# TG 20:4_20:4_20:4

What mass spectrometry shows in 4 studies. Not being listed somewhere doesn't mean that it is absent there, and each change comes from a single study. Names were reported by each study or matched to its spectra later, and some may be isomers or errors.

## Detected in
  skeletal muscle (Danio rerio)  1 study
  skeletal muscle (Mus musculus)  1 study
  pancreatic tumor cancer cells (Mus musculus)  1 study
  blood plasma (Rattus norvegicus)  1 study

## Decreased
  after meal vs before meal, control low-fat diet [blood plasma of rats fed a low-fat control diet]: 2× (n=10)
  after meal vs before meal, high-fat diet [blood plasma of rats fed a high-fat diet]: 3.2× (n=10)